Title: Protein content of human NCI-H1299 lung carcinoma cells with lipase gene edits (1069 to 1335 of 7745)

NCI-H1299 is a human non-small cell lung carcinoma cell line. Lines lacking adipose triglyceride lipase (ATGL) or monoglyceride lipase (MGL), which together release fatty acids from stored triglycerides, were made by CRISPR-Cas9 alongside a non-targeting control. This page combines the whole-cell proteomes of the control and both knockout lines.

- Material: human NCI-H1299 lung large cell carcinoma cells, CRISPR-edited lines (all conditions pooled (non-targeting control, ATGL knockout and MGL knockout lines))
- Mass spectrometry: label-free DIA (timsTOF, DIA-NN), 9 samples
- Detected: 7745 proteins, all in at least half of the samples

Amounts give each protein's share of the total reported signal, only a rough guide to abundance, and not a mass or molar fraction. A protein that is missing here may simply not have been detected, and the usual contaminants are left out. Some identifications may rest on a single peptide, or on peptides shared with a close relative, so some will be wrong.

Gene	Protein name	Share (ppm)
CSRP1	Cysteine and glycine-rich protein 1	180
HNRNPA0	Heterogeneous nuclear ribonucleoprotein A0	180
H2AC4/H2AC25/H2AC6	Histone H2A type 1-B/E	180
ACTA2/ACTG2	Actin, aortic smooth muscle	180
ECH1	Delta(3,5)-Delta(2,4)-dienoyl-CoA isomerase, mitochondrial	180
CELF1	CUGBP Elav-like family member 1	180
TMED9	Transmembrane emp24 domain-containing protein 9	180
SLC1A5	Neutral amino acid transporter B(0)	180
ACADM	Medium-chain specific acyl-CoA dehydrogenase, mitochondrial	170
CYB5R3	NADH-cytochrome b5 reductase 3	170
CDC42	Cell division control protein 42 homolog	170
GNG12	Guanine nucleotide-binding protein G(I)/G(S)/G(O) subunit gamma-12	170
CD59	CD59 glycoprotein	170
DNAJA2	DnaJ homolog subfamily A member 2	170
TACC3	Transforming acidic coiled-coil-containing protein 3	170
NPLOC4	Nuclear protein localization protein 4 homolog	170
PSMD8	26S proteasome non-ATPase regulatory subunit 8	170
NDUFB4	NADH dehydrogenase [ubiquinone] 1 beta subcomplex subunit 4	170
G6PD	Glucose-6-phosphate 1-dehydrogenase	170
TRA2A	Transformer-2 protein homolog alpha	170
SRPRB	Signal recognition particle receptor subunit beta	170
PRPF40A	Pre-mRNA-processing factor 40 homolog A	170
CTNND1	Catenin delta-1	170
EDF1	Endothelial differentiation-related factor 1	170
RPL37A	Large ribosomal subunit protein eL43	170
INA	Alpha-internexin	170
NT5DC1	5'-nucleotidase domain-containing protein 1	170
MRPL39	Large ribosomal subunit protein mL39	170
NDUFA13	NADH dehydrogenase [ubiquinone] 1 alpha subcomplex subunit 13	170
HGS	Hepatocyte growth factor-regulated tyrosine kinase substrate	170
SRP19	Signal recognition particle 19 kDa protein	170
CAPNS1	Calpain small subunit 1	170
NUMA1	Nuclear mitotic apparatus protein 1	170
CNN2	Calponin-2	170
ITGA6	Integrin alpha-6	170
OLA1	Obg-like ATPase 1	170
RAB6A	Ras-related protein Rab-6A	170
IDE	Insulin-degrading enzyme	170
PPP1R12A	Protein phosphatase 1 regulatory subunit 12A	170
SF3B4	Splicing factor 3B subunit 4	170
CDC123	Translation initiation factor eIF2 assembly protein	170
POLR1G	DNA-directed RNA polymerase I subunit RPA34	170
AK1	Adenylate kinase isoenzyme 1	170
SAFB	Scaffold attachment factor B1	170
TM9SF3	Transmembrane 9 superfamily member 3	170
BAZ1B	Tyrosine-protein kinase BAZ1B	170
IGBP1	Immunoglobulin-binding protein 1	170
CDK5RAP3	CDK5 regulatory subunit-associated protein 3	170
AP1B1	AP-1 complex subunit beta-1	170
DYNC1LI2	Cytoplasmic dynein 1 light intermediate chain 2	170
PCBD1	Pterin-4-alpha-carbinolamine dehydratase	170
MRPS7	Small ribosomal subunit protein uS7m	170
RPL39/RPL39P5	Large ribosomal subunit protein eL39	170
PFDN1	Prefoldin subunit 1	170
CCN2	CCN family member 2	170
OXSR1	Serine/threonine-protein kinase OSR1	170
UGGT1	UDP-glucose:glycoprotein glucosyltransferase 1	170
NUP153	Nuclear pore complex protein Nup153	170
GNB2	Guanine nucleotide-binding protein G(I)/G(S)/G(T) subunit beta-2	170
FDFT1	Squalene synthase	170
NUDT5	ADP-sugar pyrophosphatase	170
BOP1	Ribosome biogenesis protein BOP1	170
RAB14	Ras-related protein Rab-14	170
TYMS	Thymidylate synthase	170
WARS1	Tryptophan--tRNA ligase, cytoplasmic	170
SORD	Sorbitol dehydrogenase	170
BTF3	Transcription factor BTF3	170
RCN1	Reticulocalbin-1	170
GPS1	COP9 signalosome complex subunit 1	160
SCRN1	Secernin-1	160
STX7	Syntaxin-7	160
ACTR1A	Alpha-centractin	160
PSMD14	26S proteasome non-ATPase regulatory subunit 14	160
CHCHD3	MICOS complex subunit MIC19	160
FKBP10	Peptidyl-prolyl cis-trans isomerase FKBP10	160
ERH	Enhancer of rudimentary homolog	160
OAT	Ornithine aminotransferase, mitochondrial	160
XPO5	Exportin-5	160
KPNA6	Importin subunit alpha-7	160
NDUFS1	NADH-ubiquinone oxidoreductase 75 kDa subunit, mitochondrial	160
STT3B	Dolichyl-diphosphooligosaccharide--protein glycosyltransferase subunit STT3B	160
RAB3B	Ras-related protein Rab-3B	160
PELP1	Proline-, glutamic acid- and leucine-rich protein 1	160
SCP2	Sterol carrier protein 2	160
NDUFS8	NADH dehydrogenase [ubiquinone] iron-sulfur protein 8, mitochondrial	160
NUP214	Nuclear pore complex protein Nup214	160
MSH6	DNA mismatch repair protein Msh6	160
NLN	Neurolysin, mitochondrial	160
CCNK	Cyclin-K	160
TECR	Very-long-chain enoyl-CoA reductase	160
AGK	Acylglycerol kinase, mitochondrial	160
CHP1	Calcineurin B homologous protein 1	160
MRPS28	Small ribosomal subunit protein bS1m	160
UPF1	Regulator of nonsense transcripts 1	160
ATXN2L	Ataxin-2-like protein	160
EDC4	Enhancer of mRNA-decapping protein 4	160
NDRG3	Protein NDRG3	160
GPD2	Glycerol-3-phosphate dehydrogenase, mitochondrial	160
HCFC1	Host cell factor 1	160
TFG	Protein TFG	160
CD2AP	CD2-associated protein	160
DDX46	Probable ATP-dependent RNA helicase DDX46	160
TSR1	Pre-rRNA-processing protein TSR1 homolog	160
ACOT13	Acyl-coenzyme A thioesterase 13	160
HERC4	Probable E3 ubiquitin-protein ligase HERC4	160
PGM1	Phosphoglucomutase-1	160
SUPT5H	Transcription elongation factor SPT5	160
RBM42	RNA-binding protein 42	160
CAPZA2	F-actin-capping protein subunit alpha-2	160
PSMG1	Proteasome assembly chaperone 1	160
SMC2	Structural maintenance of chromosomes protein 2	160
UBA6	Ubiquitin-like modifier-activating enzyme 6	160
LSM14A	Protein LSM14 homolog A	160
SMIM20	Small integral membrane protein 20	160
NUP188	Nucleoporin NUP188	160
PPP2R5E	Serine/threonine-protein phosphatase 2A 56 kDa regulatory subunit epsilon isoform	160
APEX1	DNA repair nuclease/redox regulator APEX1	160
NSDHL	Sterol-4-alpha-carboxylate 3-dehydrogenase, decarboxylating	160
METAP2	Methionine aminopeptidase 2	160
SMU1	WD40 repeat-containing protein SMU1	160
TPX2	Targeting protein for Xklp2	160
DKC1	H/ACA ribonucleoprotein complex subunit DKC1	160
COPE	Coatomer subunit epsilon	160
ECI1	Enoyl-CoA delta isomerase 1, mitochondrial	160
ATP6V1G1	V-type proton ATPase subunit G 1	160
NDUFA5	NADH dehydrogenase [ubiquinone] 1 alpha subcomplex subunit 5	160
BAG3	BAG family molecular chaperone regulator 3	160
GFM1	Elongation factor G, mitochondrial	160
GNL3	Guanine nucleotide-binding protein-like 3	160
MRPL17	Large ribosomal subunit protein bL17m	150
COPG2	Coatomer subunit gamma-2	150
HPCAL1	Hippocalcin-like protein 1	150
CHORDC1	Cysteine and histidine-rich domain-containing protein 1	150
RANBP2	E3 SUMO-protein ligase RanBP2	150
GRB2	Growth factor receptor-bound protein 2	150
DDAH2	Putative hydrolase DDAH2	150
SAMM50	Sorting and assembly machinery component 50 homolog	150
SLC29A1	Equilibrative nucleoside transporter 1	150
SNRNP40	U5 small nuclear ribonucleoprotein 40 kDa protein	150
DNPH1	5-hydroxymethyl-dUMP N-hydrolase	150
GNL1	Guanine nucleotide-binding protein-like 1	150
DNMT1	DNA (cytosine-5)-methyltransferase 1	150
GALK1	Galactokinase	150
RIF1	Telomere-associated protein RIF1	150
SPTBN1	Spectrin beta chain, non-erythrocytic 1	150
ADK	Adenosine kinase	150
ATAD3A	ATPase family AAA domain-containing protein 3A	150
TTLL12	Tubulin--tyrosine ligase-like protein 12	150
ZPR1	Zinc finger protein ZPR1	150
MTA2	Metastasis-associated protein MTA2	150
NUDCD2	NudC domain-containing protein 2	150
ANLN	Anillin	150
TIMM44	Mitochondrial import inner membrane translocase subunit TIM44	150
ERP44	Endoplasmic reticulum resident protein 44	150
NAPA	Alpha-soluble NSF attachment protein	150
RCL1	RNA 3'-terminal phosphate cyclase-like protein	150
MTDH	Protein LYRIC	150
KIF2A	Kinesin-like protein KIF2A	150
REXO2	Oligoribonuclease, mitochondrial	150
KIF2C	Kinesin-like protein KIF2C	150
PSMF1	Proteasome inhibitor PI31 subunit	150
UBE2Z	Ubiquitin-conjugating enzyme E2 Z	150
XRCC1	DNA repair protein XRCC1	150
UQCRQ	Cytochrome b-c1 complex subunit 8	150
TXNDC12	Thioredoxin domain-containing protein 12	150
ACP1	Low molecular weight phosphotyrosine protein phosphatase	150
CTAG1A	Cancer/testis antigen 1	150
CSNK1A1	Casein kinase I isoform alpha	150
PURA	Transcriptional activator protein Pur-alpha	150
RRP12	RRP12-like protein	150
GSN	Gelsolin	150
NOMO1	BOS complex subunit NOMO1	150
PDE12	2',5'-phosphodiesterase 12	150
APMAP	Adipocyte plasma membrane-associated protein	150
YARS2	Tyrosine--tRNA ligase, mitochondrial	150
MTHFD2	Bifunctional methylenetetrahydrofolate dehydrogenase/cyclohydrolase, mitochondrial	150
MRPS16	Small ribosomal subunit protein bS16m	150
SEPHS1	Selenide, water dikinase 1	150
GNPDA2	Glucosamine-6-phosphate deaminase 2	150
DNAJC8	DnaJ homolog subfamily C member 8	150
EPHA2	Ephrin type-A receptor 2	150
PDCD2L	Programmed cell death protein 2-like	150
SH3BGRL	Adapter SH3BGRL	150
UNC45A	Protein unc-45 homolog A	150
TNPO3	Transportin-3	150
LUC7L3	Luc7-like protein 3	150
NCAPH	Condensin complex subunit 2	140
IRF2BPL	Probable E3 ubiquitin-protein ligase IRF2BPL	140
MRPS2	Small ribosomal subunit protein uS2m	140
CD2BP2	CD2 antigen cytoplasmic tail-binding protein 2	140
GRHPR	Glyoxylate reductase/hydroxypyruvate reductase	140
SSBP1	Single-stranded DNA-binding protein, mitochondrial	140
SEPTIN11	Septin-11	140
TRA2B	Transformer-2 protein homolog beta	140
RMDN3	Regulator of microtubule dynamics protein 3	140
PPIH	Peptidyl-prolyl cis-trans isomerase H	140
AP1M1	AP-1 complex subunit mu-1	140
FRYL	Protein furry homolog-like	140
AFG2A	ATPase family gene 2 protein homolog A	140
PRKAR1A	cAMP-dependent protein kinase type I-alpha regulatory subunit	140
ELAC2	Zinc phosphodiesterase ELAC protein 2	140
PAIP1	Polyadenylate-binding protein-interacting protein 1	140
IRGQ	Immunity-related GTPase family Q protein	140
NUP43	Nucleoporin Nup43	140
CLPX	ATP-dependent clpX-like chaperone, mitochondrial	140
DPYSL2	Dihydropyrimidinase-related protein 2	140
RRP9	U3 small nucleolar RNA-interacting protein 2	140
EEF1E1	Eukaryotic translation elongation factor 1 epsilon-1	140
RAB5A	Ras-related protein Rab-5A	140
CYB5B	Cytochrome b5 type B	140
HGH1	Protein HGH1 homolog	140
AKR1B1	Aldo-keto reductase family 1 member B1	140
ANXA7	Annexin A7	140
MCTS1	Malignant T-cell-amplified sequence 1	140
MMS19	MMS19 nucleotide excision repair protein homolog	140
LRWD1	Leucine-rich repeat and WD repeat-containing protein 1	140
ACTL6A	Actin-like protein 6A	140
ADSL	Adenylosuccinate lyase	140
PSMB7	Proteasome subunit beta type-7	140
SEC13	Protein SEC13 homolog	140
UBTF	Nucleolar transcription factor 1	140
SRPK1	SRSF protein kinase 1	140
ITGB6	Integrin beta-6	140
CPSF6	Cleavage and polyadenylation specificity factor subunit 6	140
NPM3	Nucleoplasmin-3	140
HUWE1	E3 ubiquitin-protein ligase HUWE1	140
FH	Fumarate hydratase, mitochondrial	140
PAPSS1	Bifunctional 3'-phosphoadenosine 5'-phosphosulfate synthase 1	140
NAA10	N-alpha-acetyltransferase 10	140
SMC4	Structural maintenance of chromosomes protein 4	140
SCAMP3	Secretory carrier-associated membrane protein 3	140
ARL2	ADP-ribosylation factor-like protein 2	140
ENDOG	Endonuclease G, mitochondrial	140
MCMBP	Mini-chromosome maintenance complex-binding protein	140
MBNL1	Muscleblind-like protein 1	140
NDUFAF3	NADH dehydrogenase [ubiquinone] 1 alpha subcomplex assembly factor 3	140
OPA3	Optic atrophy 3 protein	140
YTHDF3	YTH domain-containing family protein 3	140
GRSF1	G-rich sequence factor 1	140
PWP2	Periodic tryptophan protein 2 homolog	140
SEC61A1	Protein transport protein Sec61 subunit alpha isoform 1	140
NAA25	N-alpha-acetyltransferase 25, NatB auxiliary subunit	140
SNX5	Sorting nexin-5	140
AXL	Tyrosine-protein kinase receptor UFO	140
PRPSAP2	Phosphoribosyl pyrophosphate synthase-associated protein 2	140
MORF4L2	Mortality factor 4-like protein 2	140
HADH	Hydroxyacyl-coenzyme A dehydrogenase, mitochondrial	140
ARPC1B	Actin-related protein 2/3 complex subunit 1B	140
COPS6	COP9 signalosome complex subunit 6	140
BID	BH3-interacting domain death agonist	140
TIPRL	TIP41-like protein	140
PNN	Pinin	140
RTRAF	RNA transcription, translation and transport factor protein	140
SIPA1L3	Signal-induced proliferation-associated 1-like protein 3	140
WDR43	WD repeat-containing protein 43	140
PFKM	ATP-dependent 6-phosphofructokinase, muscle type	140
TMSB4X	Thymosin beta-4	140
HDDC2	5'-deoxynucleotidase HDDC2	140
PNPT1	Polyribonucleotide nucleotidyltransferase 1, mitochondrial	140
SH3KBP1	SH3 domain-containing kinase-binding protein 1	140
RFC5	Replication factor C subunit 5	140
DRG1	Developmentally-regulated GTP-binding protein 1	140
IPO8	Importin-8	140
NDUFB11	NADH dehydrogenase [ubiquinone] 1 beta subcomplex subunit 11, mitochondrial	140
TK1	Thymidine kinase, cytosolic	140
TPM1	Tropomyosin alpha-1 chain	140
CAP2	Adenylyl cyclase-associated protein 2	130